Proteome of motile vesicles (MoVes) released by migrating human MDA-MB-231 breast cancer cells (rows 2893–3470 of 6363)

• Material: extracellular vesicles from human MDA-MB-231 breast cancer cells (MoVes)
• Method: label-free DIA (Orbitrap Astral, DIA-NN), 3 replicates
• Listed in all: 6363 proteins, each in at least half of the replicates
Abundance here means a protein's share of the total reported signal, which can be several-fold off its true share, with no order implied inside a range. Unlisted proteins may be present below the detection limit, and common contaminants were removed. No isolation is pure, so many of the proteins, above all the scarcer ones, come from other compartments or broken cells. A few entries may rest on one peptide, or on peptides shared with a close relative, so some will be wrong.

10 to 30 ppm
Gene	Usual location
AARSD1	cytoplasm
ABCF2	
ABCG2	cell membrane and apical cell membrane
ABHD14A	cytoplasm and membrane
ACACA	cytoplasm and cytosol
ACOX3	peroxisome
ACSS1	mitochondrion
ACYP1	
ADD3	cytoplasm and cytoskeleton
ADGRG6	cell membrane
ADGRL2	postsynaptic cell membrane
ADRB2	cell membrane and early endosome
ADRM1	cytoplasm and nucleus
AFG1L	mitochondrion
AGO2	cytoplasm and p-body
AGTRAP	endoplasmic reticulum and Golgi
ALDH16A1	
ALKBH7	mitochondrion
AMPD2	
ANGEL2	
ANP32B	nucleus and cytoplasm
ANXA8L1	
AP3M1	Golgi and cytoplasmic vesicle membrane
AP3S1	Golgi and cytoplasmic vesicle membrane
AQR	nucleus and nucleoplasm
ARAP1	cytoplasm and Golgi
ARG1	cytoplasm and cytoplasmic granule
ARHGAP17	membrane and cytoplasm
ARHGAP35	cytoplasm and cytoskeleton
ARHGAP42	
ARHGAP5	cytoplasm and cell membrane
ARHGEF12	cytoplasm and membrane
ARL13B	cell projection and cilium membrane
ARL8A	late endosome membrane and lysosome
ARMC10	endoplasmic reticulum and mitochondrion
ARMC8	nucleus and cytoplasm
ASS1	cytoplasm and cytosol
ATG2A	preautophagosomal structure membrane and lipid droplet
ATP1A3	cell membrane
ATP5PF	mitochondrion
ATP6V1C1	cytoplasmic vesicle and secretory vesicle
ATP6V1H	cytoplasmic vesicle and clathrin-coated vesicle membrane
ATR	nucleus and chromosome
AUP1	endoplasmic reticulum and lipid droplet
B3GNT2	Golgi
B4GALT5	Golgi
BABAM2	cytoplasm and nucleus
BAG3	nucleus and cytoplasm
BCAR1	cell junction and focal adhesion
BCAT1	cytoplasm
BCKDHB	mitochondrion
BCL2L12	
BCR	postsynaptic density and cell projection
BET1L	Golgi
BICD2	Golgi and cytoplasm
BIN1	nucleus and cytoplasm
BIRC6	Golgi and endosome
BLTP1	cell membrane and endoplasmic reticulum
BLVRB	cytoplasm
BMPR1A	cell membrane and cell surface
BMPR2	cell membrane
BPNT1	
BROX	nucleus
BYSL	cytoplasm and nucleus
CALD1	cytoplasm and cytoskeleton
CBL	cytoplasm and cell membrane
CBR3	cytoplasm
CCDC167	membrane
CCDC22	endosome and cytoplasm
CCDC9B	
CCNB1	cytoplasm and nucleus
CCNY	cell membrane and nucleus
CDC16	cytoplasm and cytoskeleton
CDC27	nucleus and cytoplasm
CDH1	cell junction and adherens junction
CDH4	cell membrane
CDK2	cytoplasm and cytoskeleton
CDK5	cytoplasm and nucleus
CEMIP	nucleus and cytoplasm
CEP97	cytoplasm and cytoskeleton
CERS4	endoplasmic reticulum
CFAP20	nucleus and cytoplasm
CHCHD2	nucleus and mitochondrion
CHST3	Golgi
CISD1	mitochondrion
CLASP1	cytoplasm and cytoskeleton
CLCN7	lysosome
CLMP	cell junction and tight junction
CLNS1A	cytoplasm and cytosol
CLSTN1	postsynaptic cell membrane and endoplasmic reticulum
CLU	secreted and cytoplasm
CMBL	cytoplasm and cytosol
COL18A1	secreted and extracellular space
COL6A1	secreted and extracellular space
COPS5	cytoplasm and cytosol
COPS8	cytoplasm and nucleus
COQ10A	mitochondrion
COQ4	mitochondrion
COQ5	mitochondrion
CORO7	Golgi and cytoplasmic vesicle
COX17	mitochondrion and cytoplasm
COX6A1	mitochondrion
CPA1	secreted
CPM	cell membrane
CPSF6	nucleus and nucleoplasm
CRIM1	secreted and cell membrane
CSDE1	cytoplasm and stress granule
CSNK1A1	cytoplasm and cytoskeleton
CTBP1	cytoplasm and nucleus
CTPS2	
CUL7	cytoplasm and cytoskeleton
CXorf38	
CYBC1	endoplasmic reticulum
DBI	endoplasmic reticulum and Golgi
DCTN4	cytoplasm and cytoskeleton
DCUN1D1	nucleus and cytoplasm
DDX39A	nucleus and cytoplasm
DECR2	peroxisome
DENR	cytoplasm
DGUOK	mitochondrion
DHPS	
DHRS11	secreted
DIP2C	
DIPK1A	endoplasmic reticulum
DNASE2	lysosome
DOCK4	cell membrane and cell projection
DUSP12	nucleus and cytoplasm
DUSP23	cytoplasm and cytosol
DUSP3	nucleus and cytoplasm
DUT	nucleus and mitochondrion
DYNLL1	cytoplasm and cytoskeleton
EDC4	cytoplasm and p-body
EDF1	cytoplasm and nucleus
EGFL7	secreted and extracellular space
EHBP1L1	endosome
EHHADH	peroxisome
EIF2B3	cytoplasm and cytosol
EIF2B4	cytoplasm and cytosol
EML4	cytoplasm and cytoskeleton
EPG5	cytoplasm and perinuclear region
EPHX4	membrane
EPM2AIP1	endoplasmic reticulum
ERI3	
EVI2B	membrane
EXOC5	cytoplasm and midbody
EXOC6B	
FAM114A1	cytoplasm
FAM234A	membrane
FAM234B	membrane and Golgi
FAM241A	membrane
FAM3A	secreted
FAM53C	
FBXL18	
FBXO38	cytoplasm and cytosol
FERMT1	cytoplasm and cytoskeleton
FHL1	cytoplasm and nucleus
FHL3	nucleus and cytoplasm
FHOD1	cytoplasm and cytoskeleton
FIBP	nucleus and endomembrane system
FKBP3	nucleus
FKBP8	mitochondrion
FLVCR1	cell membrane and mitochondrion
FNDC3B	membrane
FOXRED2	endoplasmic reticulum
FRMD8	cytoplasm and cytosol
FUT11	endoplasmic reticulum
FYCO1	cytoplasmic vesicle and autophagosome
G3BP1	cytoplasm and cytosol
GAA	lysosome
GALE	
GALK1	
GALNT10	Golgi
GALNT5	Golgi
GBP1	cytoplasmic vesicle membrane and Golgi
GCLC	
GDPD1	cytoplasm and membrane
GGCT	
GLMN	
GLRX	cytoplasm
GLRX2	mitochondrion and nucleus
GMDS	
GMFB	
GMPPA	cytoplasm
GMPR2	
GNA12	cell membrane and lateral cell membrane
GNL1	
GOLPH3	Golgi and mitochondrion
GOPC	cytoplasm and Golgi
GPAM	mitochondrion
GPAT4	endoplasmic reticulum
GPC1	cell membrane and endosome
GPD1L	cytoplasm
GSTM1	cytoplasm
GTPBP6	
GTPBP8	
GUCD1	
GYG1	cytoplasm and nucleus
GYS1	
HAS2	cell membrane and endoplasmic reticulum
HDLBP	cytoplasm and nucleus
HECTD1	
HEG1	cell membrane and cell junction
HFM1	
HID1	cytoplasm and Golgi
HMGCS1	cytoplasm
HNRNPR	nucleus and microsome
HPS6	microsome membrane and cytoplasm
HS3ST3B1	Golgi
HSPA14	cytoplasm and cytosol
HTRA1	cell membrane and secreted
HYCC1	cytoplasm and cytosol
IFIT5	cell projection and ruffle membrane
IFT56	cell projection and cilium
IGF1R	cell membrane
IGLL5	secreted
IL10RB	membrane
ILF3	nucleus and nucleolus
IPO8	cytoplasm and nucleus
IQSEC1	cytoplasm and nucleus
IRGQ	lysosome and cytoplasmic vesicle
ITFG1	secreted and membrane
ITGB2	cell membrane and membrane raft
ITGB3	cell membrane and cell projection
KCTD12	presynaptic cell membrane and postsynaptic cell membrane
KCTD9	
KHSRP	nucleus and cytoplasm
KIF11	cytoplasm and cytoskeleton
KIF2C	cytoplasm and cytoskeleton
KLC1	cell projection and growth cone
KLC2	cytoplasm and cytoskeleton
KPNA4	cytoplasm and nucleus
KRAS	cell membrane and endomembrane system
LACTB2	mitochondrion
LAMTOR4	lysosome
LARP4B	cytoplasm and cytosol
LCP1	cytoplasm and cytoskeleton
LDAF1	endoplasmic reticulum and lipid droplet
LIMA1	cytoplasm and cell junction
LMBRD1	endoplasmic reticulum and lysosome
LMNB1	nucleus
LMNB2	nucleus
LONP2	peroxisome
LPP	nucleus and cytoplasm
LRCH1	cytoplasm
LRIG1	cell membrane
LRP12	membrane and coated pit
LRRC15	cell membrane
LRRC40	
LRRC47	
LSM2	nucleus
LSM6	cytoplasm and nucleus
LTBR	membrane
MALT1	cytoplasm and perinuclear region
MAN2A2	Golgi
MAN2B1	lysosome
MAP1S	nucleus and cytoplasm
MAP2K3	
MAP4	cytoplasm and cytoskeleton
MAPKAPK2	cytoplasm and nucleus
MAPKAPK3	nucleus and cytoplasm
MARCHF6	endoplasmic reticulum
MATN2	secreted
MCM3	nucleus and chromosome
MCM5	nucleus and chromosome
MCMBP	nucleus
MEGF9	membrane
MEMO1	
MFAP3	cell membrane
MGAT5	Golgi and secreted
MGRN1	early endosome and cytoplasm
MICA	cell membrane and cytoplasm
MIEN1	cytoplasm and cytosol
MILR1	cell membrane
MINPP1	endoplasmic reticulum and secreted
MITD1	late endosome membrane and midbody
MMGT1	endoplasmic reticulum and Golgi
MOB2	nucleus and cytoplasm
MPV17	mitochondrion
MPZL2	membrane
MRM2	mitochondrion
MRPL35	mitochondrion
MRPS14	mitochondrion
MST1R	membrane
MTARC2	mitochondrion and peroxisome
MTFMT	mitochondrion
MTHFS	cytoplasm
MTMR2	cytoplasm and early endosome membrane
MVD	cytoplasm
MYBBP1A	cytoplasm and nucleus
NAA25	cytoplasm
NAGS	mitochondrion
NAT10	nucleus and nucleolus
NBR1	cytoplasm and cytoplasmic vesicle
NCBP1	nucleus and cytoplasm
NDST2	Golgi
NDUFA7	mitochondrion
NDUFAF6	mitochondrion and cytoplasm
NECAP2	cytoplasmic vesicle and clathrin-coated vesicle membrane
NEDD4	cytoplasm and nucleus
NELFCD	nucleus
NIPBL	nucleus and chromosome
NLRX1	mitochondrion
NNMT	cytoplasm
NONO	nucleus and nucleolus
NOTCH1	cell membrane and late endosome membrane
NPLOC4	cytoplasm and cytosol
NRP2	membrane and secreted
NRSN2	membrane
NTPCR	
NUDT2	
NUF2	nucleus and chromosome
NXN	cytoplasm and cytosol
OAF	
OGFRL1	
OGT	nucleus and cytoplasm
OMA1	mitochondrion
ORAI1	cell membrane and basolateral cell membrane
OSBPL9	late endosome membrane and Golgi
OTULINL	cytoplasm and endoplasmic reticulum
OXNAD1	
PAK4	cytoplasm
PANK4	cytoplasm
PAPSS2	
PDAP1	
PDCD2L	
PDLIM1	cytoplasm and cytoskeleton
PDPK1	cytoplasm and nucleus
PDSS2	mitochondrion
PEDS1	endoplasmic reticulum
PEF1	cytoplasm and endoplasmic reticulum
PELO	cytoplasm
PET100	membrane and mitochondrion
PET117	mitochondrion
PEX16	peroxisome
PEX3	peroxisome
PGM3	
PHKB	cell membrane
PHLDB1	
PI4K2B	cytoplasm and cytosol
PICALM	cell membrane and membrane
PIGBOS1	mitochondrion
PIK3C3	midbody and late endosome
PIN4	nucleus and nucleolus
PITPNA	cytoplasm and nucleus
PKP3	nucleus and cell junction
PLA2G15	lysosome and secreted
PLAA	nucleus and cytoplasm
PLBD1	lysosome
PLD1	cytoplasm and perinuclear region
PLLP	cell membrane and myelin membrane
PLPP1	cell membrane and apical cell membrane
PLS1	cytoplasm and cell projection
PLXNA2	cell membrane
PNKD	cell membrane and mitochondrion
PNPLA4	mitochondrion
PNPLA6	endoplasmic reticulum
POGLUT2	endoplasmic reticulum
POMT1	endoplasmic reticulum
PPFIA1	cytoplasm and cell cortex
PPFIBP1	cytoplasm and cell cortex
PPID	cytoplasm and nucleus
PPP1R13L	cytoplasm and nucleus
PPP3CC	mitochondrion
PPP4C	cytoplasm and nucleus
PRELID1	mitochondrion
PRELID3B	
PREPL	cytoplasm and cytosol
PRKACB	cytoplasm and cell membrane
PRKAG2	
PRKAR2A	cytoplasm and cell membrane
PRKCI	cytoplasm and membrane
PROCR	membrane
PRPF19	nucleus and nucleoplasm
PRSS23	secreted
PSMB4	cytoplasm and nucleus
PSMG1	cytoplasm and endoplasmic reticulum
PSMG2	nucleus
PTER	cytoplasm and cytosol
PTGR2	cytoplasm
PTPN12	cytoplasm and cell junction
PTPRE	cell membrane and cytoplasm
PTRH1	
PUF60	nucleus
PXMP4	peroxisome
RAB33B	Golgi and preautophagosomal structure membrane
RABGAP1	cytoplasm and cytosol
RAC2	cytoplasm
RANBP9	cytoplasm and nucleus
RAP2A	midbody and cell projection
RASA1	cytoplasm
RASA2	cytoplasm and perinuclear region
RASAL2	
RBFA	mitochondrion
RCC2	nucleus and nucleolus
RCN3	endoplasmic reticulum
RELA	nucleus and cytoplasm
RELL1	cell membrane
RFC2	nucleus
RFC4	nucleus
RGS12	nucleus and cytoplasm
RHBDF1	endoplasmic reticulum and Golgi
RHOT2	mitochondrion
RICTOR	cell membrane and endoplasmic reticulum
RIMOC1	cytoplasm and cytosol
RNF13	endoplasmic reticulum and late endosome membrane
RNF170	endoplasmic reticulum
RNF213	cytoplasm and cytosol
RNF24	Golgi
RNF40	nucleus
ROCK1	cytoplasm and cytoskeleton
RPAP3	
RPL21	cytoplasm and cytosol
RPL27	cytoplasm and cytosol
RPL28	cytoplasm
RPL29	cytoplasm
RPL36	cytoplasm and cytosol
RPL37A	cytoplasm
RPS15	cytoplasm
RPS21	cytoplasm and cytosol
RPS26	cytoplasm and cytosol
RPUSD3	mitochondrion
RPUSD4	mitochondrion and nucleus
RTCB	nucleus and cytoplasm
RTRAF	nucleus and cytoplasm
RWDD1	
S100A2	
SAAL1	nucleus
SART3	nucleus and nucleoplasm
SCAP	endoplasmic reticulum and Golgi
SCD	endoplasmic reticulum
SCPEP1	secreted
SCYL1	cytoplasm and cytoskeleton
SDF2L1	endoplasmic reticulum
SDK1	cell membrane and synapse
SDR39U1	
SEC13	cytoplasmic vesicle and copii-coated vesicle membrane
SEC23A	cytoplasmic vesicle and copii-coated vesicle membrane
SEC24A	cytoplasmic vesicle and copii-coated vesicle membrane
SEC24B	cytoplasmic vesicle and copii-coated vesicle membrane
SEC24D	cytoplasmic vesicle and copii-coated vesicle membrane
SEPTIN6	cytoplasm and cytoskeleton
SF3B2	nucleus
SFT2D3	membrane
SGMS1	Golgi
SGPL1	endoplasmic reticulum
SH3GLB1	cytoplasm and Golgi
SHC1	cytoplasm and cell junction
SHISA4	membrane
SIRT5	mitochondrion and cytoplasm
SKIC3	cytoplasm and nucleus
SLC11A2	early endosome membrane and apical cell membrane
SLC12A7	cell membrane
SLC19A2	cell membrane
SLC25A17	cytoplasm and peroxisome
SLC25A23	mitochondrion
SLC2A12	cell membrane and endomembrane system
SLC30A6	Golgi
SLC38A10	membrane
SLC43A1	cell membrane and apical cell membrane
SLC46A1	cell membrane and apical cell membrane
SLC67A1	apical cell membrane
SLC7A6	cell membrane
SLC9A1	cell membrane and basolateral cell membrane
SLIT2	secreted
SMAD5	cytoplasm and nucleus
SMIM12	membrane
SMYD5	cytoplasm
SNRPD1	cytoplasm and cytosol
SNRPGP15	nucleus
SNX6	early endosome and early endosome membrane
SNX8	early endosome membrane
SORL1	Golgi and endosome membrane
SPATA20	secreted
SPRY4	cytoplasm and cell projection
SRP54	nucleus and cytoplasm
SRP9	cytoplasm
SRSF7	nucleus and cytoplasm
ST3GAL1	Golgi and secreted
ST6GALNAC4	Golgi
STING1	endoplasmic reticulum and cytoplasm
STK11	nucleus and cytoplasm
STK16	cytoplasm and perinuclear region
STK4	cytoplasm and nucleus
STX3	apical cell membrane and nucleus
STX5	endoplasmic reticulum and Golgi
STX6	Golgi and recycling endosome membrane
SUGT1	cytoplasm and nucleus
SUPT16H	nucleus and chromosome
SYAP1	cytoplasm and perinuclear region
SYNJ2	cytoplasm and cell membrane
TAB1	cytoplasm and cytosol
TANC2	cell projection and dendritic spine
TBC1D10B	cytoplasm and cell membrane
TBC1D13	membrane and cytoplasm
TBC1D20	membrane
TBC1D2B	early endosome
TBC1D4	cytoplasm
TBC1D9B	membrane
TBCB	cytoplasm and cytoskeleton
TDRKH	cytoplasm and mitochondrion
TES	cytoplasm and cell junction
TFPI	secreted and microsome membrane
TGFBI	secreted and extracellular space
TGFBR1	cell membrane and cell junction
THOC5	nucleus and cytoplasm
TIAL1	nucleus and cytoplasm
TLCD1	cell membrane
TLCD4	membrane
TLR2	membrane and cytoplasmic vesicle
TLR3	endoplasmic reticulum and endosome membrane
TMBIM6	endoplasmic reticulum
TMED3	endoplasmic reticulum and Golgi
TMEM138	vacuole and cell projection
TMEM167B	Golgi
TMEM179B	membrane
TMEM184B	membrane
TMEM185A	cell projection and dendrite
TMEM231	cell projection and cilium membrane
TMEM254	membrane
TMEM54	membrane
TMPO	nucleus and chromosome
TMPPE	membrane
TNFRSF21	cell membrane
TNIP1	cytoplasm and nucleus
TNS3	cell junction and focal adhesion
TOMM34	cytoplasm and mitochondrion
TOMM7	mitochondrion
TOP1	nucleus and nucleolus
TPD52	
TPMT	cytoplasm
TPRG1L	cytoplasmic vesicle and secretory vesicle
TPST2	Golgi
TRAPPC3	Golgi and endoplasmic reticulum
TRIM28	nucleus
TRIM32	cytoplasm and mitochondrion
TRIP10	cytoplasm and cytoskeleton
TRIP11	Golgi and cytoplasm
TRIT1	mitochondrion and cytoplasm
TRMT112	nucleus and nucleoplasm
TRMT5	mitochondrion and nucleus
TRPV4	cell membrane and apical cell membrane
TSPAN15	cell membrane and late endosome membrane
TSPAN8	cell membrane
TTC7B	cytoplasm and cytosol
TUBA8	cytoplasm and cytoskeleton
TUBGCP2	cytoplasm and cytoskeleton
TVP23B	membrane
TXNRD2	mitochondrion
TYMS	nucleus and cytoplasm
U2AF2	nucleus
UACA	nucleus and cytoplasm
UBQLN1	cytoplasm and nucleus
UCHL5	cytoplasm and nucleus
UFD1	nucleus and cytoplasm
UFM1	nucleus and cytoplasm
UNC45A	cytoplasm and perinuclear region
UNC93B1	endoplasmic reticulum and endosome
UROD	cytoplasm and cytosol
USP10	cytoplasm and nucleus
USP15	cytoplasm and nucleus
UST	Golgi
UXT	cytoplasm and nucleus
VASP	cytoplasm and cytoskeleton
VEZT	cell membrane and cell projection
VLDLR	cell membrane and membrane
VPS25	cytoplasm and endosome membrane
VPS33A	cytoplasmic vesicle and late endosome membrane
VPS37B	late endosome membrane
VPS37C	late endosome membrane
VPS4B	late endosome membrane
WDR26	cytoplasm and nucleus
WDR44	cytoplasm and cytosol
WNK1	cytoplasm and nucleus
WWP2	nucleus
XPO6	nucleus and cytoplasm
YTHDF2	cytoplasm and cytosol
ZDHHC5	cell membrane and synapse
ZPR1	nucleus and nucleolus